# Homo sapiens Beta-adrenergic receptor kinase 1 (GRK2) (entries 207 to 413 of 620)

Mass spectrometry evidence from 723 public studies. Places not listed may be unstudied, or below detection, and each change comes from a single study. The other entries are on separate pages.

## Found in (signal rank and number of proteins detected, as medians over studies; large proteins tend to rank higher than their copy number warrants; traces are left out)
• pancreatic tumor — #2700 of 8200 (2 studies, 2300 to 3200)
• BT-474 cells — #2300 of 5800 (4 studies, 1600 to 3000)
• urothelial cells (Homo sapiens with BK polyomavirus) — #2600 of 7500 (1 study)
• LOUCY cells — #1800 of 3600 (1 study)
• Huh7 cells (Homo sapiens with MERS coronavirus) — #2500 of 6900 (1 study)
• middle temporal gyrus — #1700 of 3200 (1 study)
• Huh7 cells (Homo sapiens with Severe acute respiratory syndrome coronavirus 2) — #2700 of 7600 (1 study)
• NCI-H929 cells — #2800 of 8500 (1 study)
• enteroids — #2400 of 6300 (1 study)
• jejunal enteroids — #2500 of 6700 (1 study)
• urothelial cells — #2700 of 7500 (1 study)
• skin mast cells — #1700 of 2900 (1 study)
• SK-N-BE(2)-C cells — #2100 of 4700 (1 study)
• KM12C cells — #2600 of 6800 (1 study)
• JJN-3 cells — #2900 of 8400 (1 study)
• skin organoid epidermis — #2600 of 7100 (1 study)
• ovarian clear cell carcinoma cells — #2400 of 6100 (1 study)
• medulloblastoma — #2800 of 7700 (2 studies, 2200 to 3300)
• skin-derived mast cells — #2000 of 4100 (1 study)
• U-87 MG cells — #2700 of 7400 (3 studies, 960 to 3300)
• OE19 cells — #1800 of 3200 (1 study)
• substantia nigra — #2300 of 5000 (2 studies, 2100 to 2400)
• breast tumor — #2200 of 4600 (5 studies, 1700 to 3100)
• SNU-C5 cells (Homo sapiens with Escherichia coli) — #3100 of 9100 (1 study)
• oral squamous cell carcinoma — #2200 of 4600 (1 study)
• pancreatic cancer cells — #2700 of 7000 (2 studies, 2300 to 3100)
• CHME3 cells — #2000 of 3800 (1 study)
• KCNR cells — #3000 of 8700 (1 study)
• head and neck squamous cell carcinoma tumor — #3100 of 9200 (1 study)
• medulla oblongata — #1800 of 2900 (1 study)
• HEK293T cells — #2800 of 7100 (21 studies, middle half 2500 to 3200)
• A549 cells (Homo sapiens with Simian adenovirus Y25 with Severe acute respiratory syndrome coronavirus 2) — #2700 of 6400 (1 study)
• KM12 cells — #2500 of 5500 (2 studies, 2200 to 2700)
• SK-N-BE(2) cells — #2700 of 6600 (2 studies, 1600 to 3800)
• monocyte-derived mature dendritic cells — #2100 of 3900 (1 study)
• hippocampus — #2200 of 4200 (3 studies, 1800 to 2600)
• temporal lobe — #2100 of 3800 (1 study)
• EGI-1 cells — #2600 of 5800 (1 study)
• lung — #2900 of 7300 (4 studies, 2200 to 3700)
• parietal cortex — #2000 of 3700 (1 study)
• tumor pericytes — #2500 of 5600 (1 study)
• hematopoietic stem cells — #2000 of 3500 (1 study)
• iPSC-derived midbrain dopaminergic neurons — #2800 of 6800 (2 studies)
• monocyte-derived mature dendritic cells (Homo sapiens with Human alphaherpesvirus 1) — #2100 of 3900 (1 study)
• occipital cortex — #2100 of 3800 (1 study)
• SNU-C5 cells — #3100 of 8000 (1 study)
• AMO-1 cells — #2500 of 5300 (1 study)
• prostate cancer cells — #3200 of 8400 (2 studies)
• hTERT RPE-1 cells — #3100 of 7800 (2 studies, 2100 to 4000)
• giant cell tumor of bone cells — #2900 of 7000 (1 study)
• hCMEC/D3 cells — #2600 of 5500 (2 studies, 1400 to 3800)
• mammary epithelial and breast cancer cell lines — #2300 of 4300 (1 study)
• Ewing sarcoma xenograft tumors (Homo sapiens with Mus musculus) — #2600 of 5600 (1 study)
• cerebral organoids — #2900 of 6800 (5 studies, 2300 to 3900)
• adrenal gland — #2900 of 6900 (2 studies, 1900 to 3900)
• H9 embryonic stem cells — #2400 of 4600 (1 study)
• umbilical vein endothelial cells — #2800 of 6200 (2 studies, 2500 to 3000)
• HAP1 cells — #3000 of 7100 (9 studies, middle half 2100 to 3200)
• BLM cells — #3100 of 7700 (1 study)
• 293T cells — #3100 of 7600 (1 study)
• RPMI-8226 cells — #2500 of 4900 (3 studies, 380 to 3400)
• brain endothelial cells — #3300 of 8500 (1 study)
• AsPC-1 cells — #2600 of 5300 (2 studies, 1700 to 3500)
• HaCaT cells — #3200 of 8400 (3 studies, 3000 to 3900)
• intestine — #1800 of 2600 (1 study)
• colorectal tumor — #2800 of 6100 (3 studies, 1600 to 3100)
• 293T cells (Homo sapiens with Severe acute respiratory syndrome coronavirus 2) — #3100 of 7600 (1 study)
• DKFZ-BT66 cells — #2700 of 5700 (1 study)
• iPSC-derived neurons — #2900 of 6800 (4 studies, 1100 to 4200)
• HT-1080 cells — #3300 of 8500 (2 studies, 3200 to 3400)
• mesangial cells — #3000 of 6800 (1 study)
• pancreatic neuroendocrine neoplasm — #3000 of 7000 (1 study)
• colon mucosa — #2500 of 4900 (1 study)
• skin — #2500 of 5000 (4 studies, 1700 to 2700)
• colon — #2500 of 4800 (3 studies, 1500 to 3600)
• MCF7 and T47D cells — #3100 of 7400 (1 study)
• Ewing sarcoma cells — #3100 of 7300 (1 study)
• lung endothelial cells — #3300 of 8500 (1 study)
• exocrine pancreas — #2700 of 5800 (2 studies, 2300 to 3200)
• dermal microvascular endothelial cells — #2900 of 6700 (2 studies, 2900 to 3000)
• lung tumor — #2900 of 6600 (3 studies, 2000 to 4500)
• monocyte-derived mature dendritic cells (Homo sapiens with Human alphaherpesvirus 2) — #2200 of 3900 (1 study)
• choroid plexus organoids — #2900 of 6300 (1 study)
• Panc 10.05 cells — #2700 of 5500 (1 study)
• cervical squamous cell carcinoma cells — #2900 of 6300 (1 study)
• kidney tubular epithelial cells — #3500 of 9200 (1 study)
• skeletal muscle fibers — #2100 of 3200 (1 study)
• skeletal muscle — #2600 of 4900 (2 studies, 2300 to 2800)
• kidney endothelial cells — #3400 of 8500 (1 study)
• SH-SY5Y cells — #3300 of 8000 (10 studies, middle half 3000 to 3800)
• endothelial colony forming cells — #3400 of 8300 (1 study)
• iPSC-derived neuronal cells — #3200 of 7600 (1 study)
• PeTa cells — #2200 of 3700 (1 study)
• SW480 cells — #3200 of 7400 (6 studies, 1400 to 3900)
• SaOS-2 cells — #3100 of 7000 (1 study)
• SK-MEL-2 cells — #3300 of 8000 (1 study)
• breast — #3000 of 6600 (2 studies, 2900 to 3200)
• BxPC-3 cells — #2200 of 3400 (2 studies, 2100 to 2200)
• mature monocyte-derived dendritic cells (Homo sapiens with human herpesvirus 2) — #2300 of 3800 (1 study)
• MDA-MB-468 cells — #3100 of 6700 (3 studies, 2600 to 3600)
• mesenchymal stem cells — #3100 of 6900 (2 studies, 2700 to 3500)
• RKO cells — #3200 of 7300 (3 studies, 3200 to 4100)
• cancer cell lines — #3100 of 6900 (2 studies, 2600 to 3700)
• HUVEC — #3600 of 8900 (2 studies, 3500 to 3700)
• bone marrow mesenchymal stem cells — #2800 of 5500 (2 studies, 2000 to 3600)
• NCI-H1568 cells — #3200 of 7200 (1 study)
• cardiac endothelial cells — #3500 of 8400 (1 study)
• HCT116 cells — #3100 of 6700 (17 studies, middle half 2500 to 3400)
• aortic endothelial cells — #3500 of 8600 (1 study)
• iPSC-derived neural cells — #3500 of 8300 (1 study)
• GSC456 glioblastoma stem cells — #3200 of 7000 (1 study)
• DLD-1 cells — #3400 of 7800 (4 studies, 3200 to 3500)
• PC-3 cells — #3200 of 6900 (5 studies, 2100 to 4300)
• spleen — #2200 of 3200 (1 study)
• Panc-1 cells — #3100 of 6600 (5 studies, 2900 to 4100)
• A375 cells — #3300 of 7400 (6 studies, 2900 to 3900)
• HEK293 cells — #3300 of 7100 (21 studies, middle half 2300 to 3600)
• Flp-In T-REx 293 cells — #3500 of 8300 (1 study)
• SeAx cells — #2300 of 3500 (1 study)
• pancreas — #3100 of 6200 (3 studies, 2900 to 3900)
• brain microvascular endothelial cells — #2700 of 4900 (5 studies, 2400 to 3600)
• A673 cells — #3000 of 5900 (2 studies, 2900 to 3100)
• Caco-2 cells (Homo sapiens with Severe acute respiratory syndrome coronavirus 2) — #2800 of 5100 (4 studies, 2300 to 2900)
• Hs 578T cells — #2900 of 5600 (2 studies, 1900 to 4000)
• acute myeloid leukemia cells — #2600 of 4300 (1 study)
• A549-ACE2 cells — #3100 of 6300 (1 study)
• H460 cells — #3200 of 6500 (1 study)
• OE33 cells — #2400 of 3700 (1 study)
• intestinal organoid monolayers (Homo sapiens with microbial community) — #3100 of 6300 (1 study)
• T47D cells — #3000 of 5700 (4 studies, 2000 to 3200)
• blood outgrowth endothelial cells — #3600 of 8300 (1 study)
• heart — #2600 of 4300 (2 studies, 2400 to 2800)
• SK-MEL-28 cells — #4100 of 11000 (1 study)
• granulosa cells — #3000 of 5700 (1 study)
• bone marrow stromal stem cells — #2400 of 3700 (1 study)
• blood — #2300 of 3400 (1 study)
• fibroblasts (Homo sapiens with Murine respirovirus) — #3400 of 7300 (1 study)
• VL-17A cells — #3200 of 6100 (1 study)
• transplanted colon organoids — #2800 of 4700 (1 study)
• kidney — #2800 of 4600 (2 studies, 1700 to 3800)
• Caco-2 cells — #2900 of 5200 (5 studies, 2700 to 3100)
• SK-BR-3 cells — #3000 of 5600 (1 study)
• osteoblasts — #3400 of 7100 (1 study)
• LPS141 cells — #3300 of 6600 (1 study)
• heart left ventricle — #3300 of 6800 (2 studies, 3300 to 3400)
• liver endothelial cells — #3700 of 8400 (1 study)
• HFFF-TERT fibroblasts — #3400 of 6900 (2 studies, 3100 to 3700)
• SW480 and SW620 cells — #2500 of 3700 (1 study)
• HaCaT cells (Homo sapiens with Human alphaherpesvirus 1) — #3100 of 5800 (1 study)
• HFFF-TERT fibroblasts (Homo sapiens with Vaccinia virus) — #3400 of 6900 (2 studies, 3200 to 3600)
• LS174T cells — #2800 of 4700 (2 studies, 2200 to 3500)
• colorectal adenoma — #3000 of 5200 (2 studies, 2700 to 3200)
• colon cancer cells — #3200 of 6100 (1 study)
• MIA PaCa-2 cells — #3500 of 7000 (3 studies, 3400 to 4000)
• dermal fibroblasts — #3100 of 5700 (4 studies, 1300 to 4200)
• U2OS cells — #3600 of 7600 (7 studies, 2800 to 4700)
• renal proximal tubular epithelial cells (Homo sapiens with BK polyomavirus) — #3700 of 7500 (1 study)
• SW1990 cells — #3500 of 7000 (1 study)
• renal proximal tubular epithelial cells — #3700 of 7500 (1 study)
• induced pluripotent stem cells — #3700 of 7800 (11 studies, middle half 3300 to 4100)
• GAMG cells — #3500 of 7000 (2 studies, 3100 to 3900)
• iPSC-derived cardiac cells — #3500 of 6800 (1 study)
• KMS-34 cells — #2900 of 4700 (1 study)
• ovarian tumor — #3600 of 7300 (3 studies, 3200 to 3800)
• HFFF-TERT fibroblasts (Homo sapiens with human cytomegalovirus) — #3200 of 5800 (1 study)
• cholangiocytes — #3700 of 7500 (1 study)
• occipital artery — #2800 of 4200 (1 study)
• kidney tubulointerstitium — #3500 of 6800 (1 study)
• cultured cancer cells — #3900 of 8300 (1 study)
• MCF10A cells — #3700 of 7300 (4 studies, 3300 to 4500)
• MelJuSo cells — #3500 of 6700 (1 study)
• MDA-MB-231 cells — #3400 of 6200 (15 studies, middle half 3000 to 3700)
• gingival fibroblasts (Homo sapiens with Human alphaherpesvirus 1) — #3100 of 5200 (1 study)
• H1299 cells — #3300 of 5900 (2 studies, 2600 to 4100)
• tumor — #3400 of 6200 (1 study)
• MRC-5 cells — #3300 of 5900 (1 study)
• liver — #3200 of 5300 (7 studies, 2500 to 3600)
• KM12L4a cells — #3300 of 5600 (1 study)
• A2780 cells — #3800 of 7600 (2 studies, 3400 to 4200)
• MRC-5 cells (Homo sapiens with Simian adenovirus Y25 with Severe acute respiratory syndrome coronavirus 2) — #3300 of 5900 (1 study)
• HCC1937 cells — #2800 of 4100 (1 study)
• MEL202 R625G-DEG cells — #3900 of 7900 (1 study)
• Capan-2 cells — #3100 of 4900 (1 study)
• NB1 cells — #4000 of 8300 (2 studies, 3600 to 4400)
• A549-ACE2 cells (Homo sapiens with Severe acute respiratory syndrome coronavirus 2) — #3300 of 5700 (2 studies, 3100 to 3500)
• pancreatic stroma — #3200 of 5300 (1 study)
• keratinocytes — #2800 of 4000 (1 study)
• SUM159PT cells — #3500 of 6400 (3 studies, 3000 to 4700)
• iPSC-derived astrocytes (Homo sapiens with JC polyomavirus) — #3800 of 7600 (1 study)
• brainstem — #2800 of 4000 (1 study)
• DU145 cells — #3500 of 6200 (2 studies, 2900 to 4100)
• trophectoderm-like cells — #4100 of 8600 (1 study)
• jejunal mucosa — #3600 of 6400 (1 study)
• lentoid bodies — #4100 of 8700 (1 study)
• NCI-H2030 cells — #3300 of 5600 (2 studies, 3100 to 3600)
• liver sinusoidal endothelial cells — #3700 of 6800 (1 study)
• glioma stem cells — #4100 of 8500 (2 studies, 2800 to 5400)
• WaGa cells (Homo sapiens with Merkel cell polyomavirus) — #2900 of 4200 (1 study)
• HPAC cells — #3500 of 6100 (1 study)
• carotid atherosclerotic plaque — #3000 of 4400 (1 study)
• bronchial epithelial cells — #3300 of 5500 (1 study)
• SK-MEL-239 cells — #3100 of 4700 (1 study)
• SCaBER cells — #3300 of 5400 (1 study)
• Calu-3 cells — #3900 of 7400 (2 studies, 3400 to 4400)
• bronchial epithelial cells (Homo sapiens with Severe acute respiratory syndrome-related coronavirus) — #3300 of 5400 (1 study)
• skin fibroblasts — #3400 of 5700 (3 studies, 2500 to 4700)
• right atrium — #3300 of 5200 (2 studies)